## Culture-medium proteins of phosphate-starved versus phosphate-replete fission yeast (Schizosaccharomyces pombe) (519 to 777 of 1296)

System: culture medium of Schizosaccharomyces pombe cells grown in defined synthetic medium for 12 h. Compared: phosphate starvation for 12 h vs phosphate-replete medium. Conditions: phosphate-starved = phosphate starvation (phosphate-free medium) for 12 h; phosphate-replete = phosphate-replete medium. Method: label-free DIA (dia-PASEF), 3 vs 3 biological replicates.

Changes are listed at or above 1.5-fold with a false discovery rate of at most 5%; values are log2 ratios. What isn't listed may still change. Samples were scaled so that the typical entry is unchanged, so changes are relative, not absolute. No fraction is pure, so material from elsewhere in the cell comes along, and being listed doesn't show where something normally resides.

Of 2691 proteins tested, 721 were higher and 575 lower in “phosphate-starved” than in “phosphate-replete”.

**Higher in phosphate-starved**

| gene | description | log2 ratio | same direction in |
| --- | --- | --- | --- |
| aes1 | Antisense-enhancing sequence 1 | +1.9 | 3/3 |
| SPBC725.05c | Uncharacterized pyrophosphatase/phosphodiesterase C725.05c | +1.9 | 3/3 |
| gdh2 | Probable NAD-specific glutamate dehydrogenase | +1.8 | 3/3 |
| SPAC1B3.06c | Uncharacterized methyltransferase C1B3.06c | +1.8 | 3/3 |
| apt1 | Adenine phosphoribosyltransferase | +1.8 | 3/3 |
| SPBC26H8.11c | Uncharacterized protein C26H8.11c | +1.8 | 3/3 |
| pfl9 | Putative cell agglutination protein pfl9 | +1.8 | 3/3 |
| SPAC922.04 | Uncharacterized protein C922.04 | +1.8 | 3/3 |
| SPBC215.13 | Uncharacterized serine-rich protein C215.13 | +1.8 | 3/3 |
| trl1 | tRNA ligase 1 | +1.8 | 2/2 |
| cap1 | Adenylyl cyclase-associated protein | +1.8 | 3/3 |
| SPCC663.09c | Uncharacterized oxidoreductase C663.09c | +1.8 | 3/3 |
| chc1 | Probable clathrin heavy chain | +1.8 | 3/3 |
| SPAC227.14 | Putative uridine kinase C227.14 | +1.8 | 3/3 |
| ado1 | Adenosine kinase | +1.8 | 3/3 |
| cwp1 | Protein farnesyltransferase/geranylgeranyltransferase type-1 subunit alpha | +1.8 | 3/3 |
| arg4 | Carbamoyl phosphate synthase arginine-specific large chain, mitochondrial | +1.8 | 3/3 |
| mug161 | CWF19-like protein mug161 | +1.8 | 3/3 |
| SPBC1773.04 | Putative uncharacterized oxidoreductase C1773.04 | +1.8 | 3/3 |
| SPBC660.16 | 6-phosphogluconate dehydrogenase, decarboxylating | +1.8 | 3/3 |
| erg8 | Phosphomevalonate kinase | +1.8 | 3/3 |
| mvd1 | Diphosphomevalonate decarboxylase | +1.8 | 3/3 |
| SPBPB2B2.15/SPAC1348.06c/SPAC977.05c | VEL1-related protein SPBPB2B2.15 | +1.8 | 3/3 |
| arc2 | Actin-related protein 2/3 complex subunit 2 | +1.8 | 3/3 |
| gma12 | Alpha-1,2-galactosyltransferase | +1.8 | 3/3 |
| thi4 | Probable thiamine biosynthetic bifunctional enzyme | +1.8 | 3/3 |
| snz1 | Probable pyridoxal 5'-phosphate synthase subunit PDX1 | +1.8 | 3/3 |
| mis16 | Histone acetyltransferase type B subunit 2 | +1.8 | 3/3 |
| SPAC3F10.09 | 1-(5-phosphoribosyl)-5-[(5-phosphoribosylamino)methylideneamino] imidazole-4-carboxamide isomerase | +1.8 | 3/3 |
| SPBC1539.07c | Probable S-(hydroxymethyl)glutathione dehydrogenase 1 | +1.8 | 3/3 |
| SPBC3H7.07c | Probable phosphoserine phosphatase | +1.8 | 3/3 |
| kex1 | Pheromone-processing carboxypeptidase kex1 | +1.8 | 3/3 |
| SPBC4.06 | Probable acid phosphatase SPBC4.06 | +1.8 | 3/3 |
| SPCC18.10 | Putative pyridoxal kinase C18.10 | +1.8 | 3/3 |
| acp2 | F-actin-capping protein subunit beta | +1.7 | 3/3 |
| ade8 | Adenylosuccinate lyase | +1.7 | 3/3 |
| pdf1 | Palmitoyl-protein thioesterase-dolichyl pyrophosphate phosphatase fusion 1 | +1.7 | 3/3 |
| SPBC2G2.17c | Probable secreted beta-glucosidase C2G2.17c | +1.7 | 3/3 |
| aro7 | Chorismate mutase | +1.7 | 3/3 |
| urg1 | Uracil-regulated protein 1 | +1.7 | 3/3 |
| arc1 | Actin-related protein 2/3 complex subunit 1 | +1.7 | 3/3 |
| SPAC11D3.04c | Uncharacterized protein C11D3.04c | +1.7 | 3/3 |
| SPAC1F5.03c | Putative oxidoreductase C1F5.03c | +1.7 | 3/3 |
| SPAC6B12.04c | Uncharacterized aminotransferase C6B12.04c | +1.7 | 3/3 |
| nuc2 | Anaphase-promoting complex subunit 3 | +1.7 | 3/3 |
| kgd1 | 2-oxoglutarate dehydrogenase, mitochondrial | +1.7 | 3/3 |
| SPAC16C9.02c | S-methyl-5'-thioadenosine phosphorylase | +1.7 | 3/3 |
| idi1 | Isopentenyl-diphosphate delta-isomerase | +1.7 | 3/3 |
| kap95 | Importin subunit beta-1 | +1.7 | 3/3 |
| erv25 | Endoplasmic reticulum vesicle protein 25 | +1.7 | 3/3 |
| SPAC977.14c | Putative aryl-alcohol dehydrogenase C977.14c | +1.7 | 3/3 |
| SPAPB24D3.08c | Zinc-type alcohol dehydrogenase-like protein PB24D3.08c | +1.7 | 3/3 |
| rrp42 | Exosome complex component rrp42 | +1.7 | 3/3 |
| SPBC16E9.09c | Uncharacterized membrane protein C16E9.09c | +1.7 | 3/3 |
| rad25 | Checkpoint signal transducer rad25 | +1.7 | 3/3 |
| SPAC24B11.05 | Uncharacterized protein C24B11.05 | +1.7 | 3/3 |
| mob2 | Maintenance of ploidy protein mob2 | +1.7 | 3/3 |
| SPAC16C9.01c | Uncharacterized protein C16C9.01c | +1.7 | 3/3 |
| arf1 | ADP-ribosylation factor 1 | +1.7 | 3/3 |
| ubc1 | Ubiquitin-conjugating enzyme E2 1 | +1.7 | 3/3 |
| SPAC25B8.08 | Dilute domain-containing protein SPAC25B8.08 | +1.7 | 3/3 |
| cdb4 | Curved DNA-binding protein | +1.7 | 3/3 |
| pfl3 | Putative cell agglutination protein pfl3 | +1.7 | 3/3 |
| SPCC306.11 | Uncharacterized protein C306.11 | +1.7 | 3/3 |
| SPAC26A3.11 | Hydrolase C26A3.11 | +1.7 | 3/3 |
| map4 | P cell-type agglutination protein map4 | +1.6 | 3/3 |
| SPAC1687.19c | Queuine tRNA-ribosyltransferase catalytic subunit | +1.6 | 3/3 |
| tpi1 | Triosephosphate isomerase | +1.6 | 3/3 |
| SPBC1711.12 | Dipeptidyl-peptidase 5 | +1.6 | 3/3 |
| ost1 | Dolichyl-diphosphooligosaccharide--protein glycosyltransferase subunit 1 | +1.6 | 3/3 |
| ssb1 | Replication factor A protein 1 | +1.6 | 3/3 |
| met14 | Adenylyl-sulfate kinase | +1.6 | 3/3 |
| get4 | Golgi to ER traffic protein 4 | +1.6 | 3/3 |
| SPCC1739.08c | Uncharacterized oxidoreductase C1739.08c | +1.6 | 3/3 |
| SPAC13A11.05 | Putative aminopeptidase C13A11.05 | +1.6 | 3/3 |
| lsm2 | LSM complex subunit lsm2 | +1.6 | 3/3 |
| SPAC9E9.09c | Putative aldehyde dehydrogenase-like protein C9E9.09c | +1.6 | 3/3 |
| tps1 | Alpha,alpha-trehalose-phosphate synthase [UDP-forming] | +1.6 | 3/3 |
| SPAC29A4.15 | Serine--tRNA ligase, cytoplasmic | +1.6 | 3/3 |
| osm1 | Fumarate reductase | +1.6 | 3/3 |
| arc4 | Actin-related protein 2/3 complex subunit 4 | +1.6 | 3/3 |
| rar1 | Probable methionine--tRNA ligase, cytoplasmic | +1.6 | 3/3 |
| SPCC285.05 | Probable purine nucleoside permease C285.05 | +1.6 | 3/3 |
| SPBC16E9.19 | Uncharacterized protein C16E9.19 | +1.6 | 3/3 |
| SPCC553.06 | Uncharacterized protein C553.06 | +1.6 | 3/3 |
| ash2 | Set1 complex component ash2 | +1.6 | 3/3 |
| SPAC11D3.01c | UPF0654 protein C11D3.01c | +1.6 | 3/3 |
| SPAC19D5.02c | Uncharacterized protein C19D5.02c | +1.6 | 3/3 |
| SPAC1F7.09c | Probable allantoicase | +1.6 | 3/3 |
| SPAC24C9.06c | Aconitate hydratase, mitochondrial | +1.6 | 3/3 |
| caf1 | Poly(A) ribonuclease pop2 | +1.6 | 3/3 |
| SPAC26H5.07c | Uncharacterized protein C26H5.07c | +1.5 | 3/3 |
| dak2 | Dihydroxyacetone kinase 2 | +1.5 | 3/3 |
| SPAC27E2.03c | Obg-like ATPase 1 | +1.5 | 3/3 |
| dtd1 | D-aminoacyl-tRNA deacylase | +1.5 | 3/3 |
| SPBC21H7.03c | Thiamine-repressible acid phosphatase SPBC21H7.03c | +1.5 | 3/3 |
| ptc2 | Protein phosphatase 2C homolog 2 | +1.5 | 3/3 |
| met11 | Methylenetetrahydrofolate reductase 2 | +1.5 | 3/3 |
| fim1 | Fimbrin | +1.5 | 3/3 |
| ubp4 | Probable ubiquitin carboxyl-terminal hydrolase 4 | +1.5 | 3/3 |
| met16 | Probable phosphoadenosine phosphosulfate reductase | +1.5 | 3/3 |
| SPAC23D3.12 | Putative inorganic phosphate transporter C23D3.12 | +1.5 | 3/3 |
| rad24 | Checkpoint signal transducer rad24 | +1.5 | 3/3 |
| ptc1 | Protein phosphatase 2C homolog 1 | +1.5 | 3/3 |
| arg12 | Argininosuccinate synthase | +1.5 | 3/3 |
| SPCC1672.01 | Probable histidinol-phosphatase | +1.5 | 3/3 |
| SPCC663.13c | Uncharacterized N-acetyltransferase C663.13c | +1.5 | 3/3 |
| apl3 | AP-2 complex subunit alpha | +1.5 | 3/3 |
| SPBC3E7.07c | Protein PBDC1 homolog | +1.5 | 3/3 |
| gdp1 | Guanosine-diphosphatase | +1.5 | 3/3 |
| SPAC1F12.10c | Uncharacterized protein C1F12.10c | +1.5 | 3/3 |
| SPBC1778.03c | NAD-capped RNA hydrolase | +1.5 | 3/3 |
| mnh1 | Protein mago nashi homolog | +1.5 | 3/3 |
| lsm3 | LSM complex subunit lsm3 | +1.5 | 3/3 |
| idh1 | Isocitrate dehydrogenase [NAD] subunit 1, mitochondrial | +1.5 | 3/3 |
| SPCC663.06c | Uncharacterized oxidoreductase C663.06c | +1.5 | 3/3 |
| SPAC1565.02c | Putative Rho GTPase-activating protein C1565.02c | +1.5 | 3/3 |
| thrc | Threonine synthase | +1.5 | 3/3 |
| btb2 | BTB/POZ domain-containing protein 2 | +1.5 | 3/3 |
| SPBC1271.14 | Arginine biosynthesis bifunctional protein ArgJ, mitochondrial | +1.5 | 3/3 |
| alt1 | Putative alanine aminotransferase | +1.5 | 3/3 |
| glo2 | Probable hydroxyacylglutathione hydrolase glo2 | +1.5 | 3/3 |
| spt16 | FACT complex subunit spt16 | +1.5 | 3/3 |
| SPCC965.06 | Putative voltage-gated potassium channel subunit beta | +1.5 | 3/3 |
| tip41 | Type 2A phosphatase activator tip41 | +1.5 | 3/3 |
| nam9 | Small ribosomal subunit protein uS4m | +1.5 | 2/2 |
| rho4 | GTP-binding protein rho4 | +1.5 | 3/3 |
| cgi121 | EKC/KEOPS complex subunit cgi121 | +1.5 | 3/3 |
| idh2 | Isocitrate dehydrogenase [NAD] subunit 2, mitochondrial | +1.4 | 3/3 |

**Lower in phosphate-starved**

| gene name | description | log2 ratio | same direction in |
| --- | --- | --- | --- |
| rpl3602/rpl3601 | Large ribosomal subunit protein eL36B | -1.0 | 3/3 |
| cox12 | Cytochrome c oxidase subunit 12, mitochondrial | -1.0 | 3/3 |
| syj1 | Inositol-1,4,5-trisphosphate 5-phosphatase 1 | -1.0 | 3/3 |
| vps902 | Vacuolar protein sorting-associated protein 9b | -1.0 | 3/3 |
| bfr2 | Protein bfr2 | -1.0 | 3/3 |
| gyp1 | GTPase-activating protein gyp1 | -1.0 | 3/3 |
| SPBPB2B2.09c | Probable 2-dehydropantoate 2-reductase | -1.0 | 3/3 |
| frp1 | Ferric reductase transmembrane component 1 | -1.0 | 3/3 |
| grn1 | GTPase grn1 | -1.0 | 3/3 |
| zuo1 | Zuotin | -1.0 | 3/3 |
| sap61 | Pre-mRNA-splicing factor sap61 | -1.0 | 3/3 |
| ltv1 | Protein LTV1 | -1.0 | 3/3 |
| SPBP8B7.23 | Uncharacterized RING finger protein P8B7.23 | -1.0 | 3/3 |
| tif51a | Eukaryotic translation initiation factor 5A-1 | -1.0 | 3/3 |
| hip1 | Protein hir1 | -1.0 | 3/3 |
| SPCC1393.09c | RWD domain-containing protein C1393.09c | -1.0 | 3/3 |
| nop12 | Nucleolar protein 12 | -1.0 | 3/3 |
| ptr2 | Probable peptide transporter ptr2 | -1.0 | 3/3 |
| bob1 | Probable prefoldin subunit 5 | -1.0 | 3/3 |
| SPAC9.11 | Uncharacterized protein C9.11 | -1.0 | 3/3 |
| int6 | Eukaryotic translation initiation factor 3 subunit E | -1.0 | 3/3 |
| rsc4 | Chromatin structure-remodeling complex subunit rsc4 | -1.0 | 3/3 |
| utp16 | U3 small nucleolar RNA-associated protein 16 | -1.0 | 3/3 |
| pib2 | Glutamine sensor pib2 | -1.0 | 3/3 |
| naf1 | H/ACA ribonucleoprotein complex non-core subunit NAF1 | -1.0 | 3/3 |
| sec22 | Protein transport protein sec22 | -1.0 | 3/3 |
| SPAC8C9.04 | Meiotically up-regulated protein C8C9.04 | -1.0 | 3/3 |
| rpl1802 | Large ribosomal subunit protein eL18B | -1.0 | 3/3 |
| pfh1 | ATP-dependent DNA helicase pfh1 | -1.0 | 3/3 |
| sec20 | Protein transport protein sec20 | -1.0 | 3/3 |
| SPBC13E7.08c | Uncharacterized protein C13E7.08c | -1.0 | 3/3 |
| elp4 | Elongator complex protein 4 | -1.0 | 3/3 |
| rpl502/rpl501 | Large ribosomal subunit protein uL18B | -1.0 | 3/3 |
| erg6 | Sterol 24-C-methyltransferase erg6 | -1.0 | 3/3 |
| pom1 | DYRK-family kinase pom1 | -1.0 | 3/3 |
| mpd2 | GYF domain-containing protein mpd2 | -1.0 | 3/3 |
| rho2 | GTP-binding protein rho2 | -1.0 | 3/3 |
| ecm29 | Proteasome component ecm29 | -1.0 | 3/3 |
| rpl35 | Large ribosomal subunit protein uL29 | -1.0 | 3/3 |
| SPAPB24D3.06c | UPF0613 protein PB24D3.06c | -0.9 | 3/3 |
| nxt3 | Putative G3BP-like protein | -0.9 | 3/3 |
| bur6 | Transcription regulator complex subunit bur6 | -0.9 | 3/3 |
| rib1 | Probable GTP cyclohydrolase-2 | -0.9 | 3/3 |
| rpl2802 | Large ribosomal subunit protein uL15A | -0.9 | 3/3 |
| cmc2 | COX assembly mitochondrial protein 2 | -0.9 | 3/3 |
| SPBC13G1.09 | Uncharacterized protein C13G1.09 | -0.9 | 3/3 |
| suc1 | Cyclin-dependent kinases regulatory subunit | -0.9 | 3/3 |
| tim13 | Mitochondrial import inner membrane translocase subunit tim13 | -0.9 | 3/3 |
| bfr1 | Brefeldin A resistance protein | -0.9 | 3/3 |
| isa1 | Iron-sulfur assembly protein 1 | -0.9 | 3/3 |
| did4 | ESCRT-III complex subunit did4 | -0.9 | 3/3 |
| rpl801/rpl802/rpl803 | Large ribosomal subunit protein uL2A | -0.9 | 3/3 |
| rpl15 | Large ribosomal subunit protein eL15A | -0.9 | 3/3 |
| atp15 | Putative ATP synthase subunit epsilon, mitochondrial | -0.9 | 3/3 |
| ubx3 | UBX domain-containing protein 3 | -0.9 | 3/3 |
| prp3 | U4/U5/U6 small nuclear ribonucleoprotein prp3 | -0.9 | 3/3 |
| rrp5 | rRNA biogenesis protein rrp5 | -0.9 | 3/3 |
| SPAC24C9.12c | Probable serine hydroxymethyltransferase, cytosolic | -0.9 | 3/3 |
| gar2 | Protein gar2 | -0.9 | 3/3 |
| toa1 | Transcription initiation factor IIA large subunit | -0.9 | 3/3 |
| rpl1902 | Large ribosomal subunit protein eL19B | -0.9 | 3/3 |
| gcn3 | Translation initiation factor eIF2B subunit alpha | -0.9 | 3/3 |
| cwf21 | Pre-mRNA-splicing factor cwf21 | -0.9 | 3/3 |
| tyw1 | S-adenosyl-L-methionine-dependent tRNA 4-demethylwyosine synthase | -0.9 | 3/3 |
| glo3 | ADP-ribosylation factor GTPase-activating protein glo3 | -0.9 | 3/3 |
| sdc1 | Set1 complex component sdc1 | -0.9 | 3/3 |
| mep33 | mRNA export protein 33 | -0.9 | 3/3 |
| bot1 | Small ribosomal subunit protein mS45 | -0.9 | 3/3 |
| sle1 | Eisosome protein sle1 | -0.9 | 3/3 |
| SPAC12G12.07c | Uncharacterized protein C12G12.07c | -0.9 | 3/3 |
| rpl4301 | Large ribosomal subunit protein eL43A | -0.9 | 3/3 |
| bet1 | Protein transport protein bet1 | -0.9 | 3/3 |
| set5 | Histone-lysine N-methyltransferase set5 | -0.9 | 2/2 |
| nop58 | Nucleolar protein 58 | -0.9 | 3/3 |
| bpl1 | Biotin--protein ligase | -0.9 | 3/3 |
| cdk9 | Probable cyclin-dependent kinase 9 | -0.9 | 3/3 |
| rpa2 | Probable DNA-directed RNA polymerase I subunit RPA2 | -0.9 | 3/3 |
| SPBC11C11.10 | tRNA pseudouridine synthase 4 | -0.9 | 3/3 |
| swc5 | SWR1-complex protein 5 | -0.9 | 3/3 |
| rps2801/rps2802 | Small ribosomal subunit protein eS28A | -0.9 | 3/3 |
| cyk3 | cytokinesis protein 3 | -0.9 | 3/3 |
| dss4 | Guanine nucleotide exchange factor MSS4 homolog | -0.9 | 3/3 |
| iwr1 | RNA polymerase II nuclear localization protein iwr1 | -0.9 | 3/3 |
| vps54 | Vacuolar protein sorting-associated protein 54 | -0.9 | 3/3 |
| cmk2 | Calcium/calmodulin-dependent protein kinase type II | -0.9 | 3/3 |
| sap62 | Pre-mRNA-splicing factor sap62 | -0.9 | 3/3 |
| def1 | RNA polymerase II degradation factor 1 | -0.9 | 3/3 |
| vms1 | tRNA endonuclease vms1 | -0.9 | 3/3 |
| nup61 | Nucleoporin nup61 | -0.9 | 3/3 |
| SPBC106.12c | Uncharacterized RNA-binding protein C106.12c | -0.9 | 3/3 |
| SPBC13E7.07 | Uncharacterized protein C13E7.07 | -0.9 | 3/3 |
| SPBC1711.16 | Uncharacterized WD repeat-containing protein C17D11.16 | -0.9 | 3/3 |
| cox5 | Cytochrome c oxidase polypeptide 5, mitochondrial | -0.9 | 3/3 |
| plb1 | Lysophospholipase 1 | -0.9 | 3/3 |
| SPBC19C7.01 | Uncharacterized protein C19C7.01 | -0.9 | 3/3 |
| shg1 | Set1 complex component shg1 | -0.9 | 3/3 |
| rnp24 | RNA-binding protein rnp24 | -0.9 | 3/3 |
| rsc1 | Chromatin structure-remodeling complex subunit rsc1 | -0.9 | 3/3 |
| SPBC3B8.09 | Uncharacterized protein C3B8.09 | -0.8 | 3/3 |
| ies4 | INO80 complex subunit 4 | -0.8 | 3/3 |
| SPAC6G9.14 | Pumilio domain-containing protein C6G9.14 | -0.8 | 3/3 |
| rpl2001/rpl2002 | Large ribosomal subunit protein eL20A | -0.8 | 3/3 |
| rpl8 | Large ribosomal subunit protein eL8 | -0.8 | 3/3 |
| SPAC22F3.15 | Uncharacterized protein C22F3.15 | -0.8 | 3/3 |
| prr1 | Transcription factor prr1 | -0.8 | 3/3 |
| rps21 | Small ribosomal subunit protein eS21 | -0.8 | 3/3 |
| SPCC1259.09c | Probable pyruvate dehydrogenase protein X component, mitochondrial | -0.8 | 3/3 |
| SPAC23D3.17 | Uncharacterized protein C23D3.17 | -0.8 | 3/3 |
| rsm27 | Small ribosomal subunit protein mS33 | -0.8 | 3/3 |
| SPCC736.07c | Uncharacterized protein C736.07c | -0.8 | 3/3 |
| SPAC4F10.19c | Uncharacterized zinc-finger protein C4F10.19c | -0.8 | 3/3 |
| SPBC15D4.02 | Uncharacterized transcriptional regulatory protein C15D4.02 | -0.8 | 3/3 |
| sim3 | NASP-related protein sim3 | -0.8 | 3/3 |
| syb1 | Synaptobrevin homolog 1 | -0.8 | 3/3 |
| ggt1 | Glutathione hydrolase proenzyme 1 | -0.8 | 2/2 |
| ath1 | Ataxin-2 homolog | -0.8 | 3/3 |
| sec65 | Signal recognition particle sec65 subunit | -0.8 | 3/3 |
| SPAC1639.01c | Putative fatty acid elongase 2 | -0.8 | 3/3 |
| dcp2 | mRNA decapping complex subunit 2 | -0.8 | 3/3 |
| spp27 | Upstream activation factor subunit spp27 | -0.8 | 3/3 |
| SPAC23C4.04c | Putative uncharacterized protein C23C4.04c | -0.8 | 3/3 |
| mug64 | Meiotically up-regulated gene 64 protein | -0.8 | 3/3 |
| SPAC227.05 | Probable prefoldin subunit 4 | -0.8 | 3/3 |
| SPAC458.02c | Uncharacterized protein C458.02c | -0.8 | 3/3 |
| rpl701 | Large ribosomal subunit protein uL30C | -0.8 | 3/3 |
| pan1 | Actin cytoskeleton-regulatory complex protein pan1 | -0.8 | 3/3 |
| mas5 | Mitochondrial protein import protein mas5 | -0.8 | 3/3 |
| sks2 | Ribosome-associated molecular chaperone sks2 | -0.8 | 3/3 |
| taf5 | SAGA complex/transcription factor TFIID complex subunit Taf5 | -0.8 | 3/3 |
| dbp10 | ATP-dependent RNA helicase dbp10 | -0.8 | 3/3 |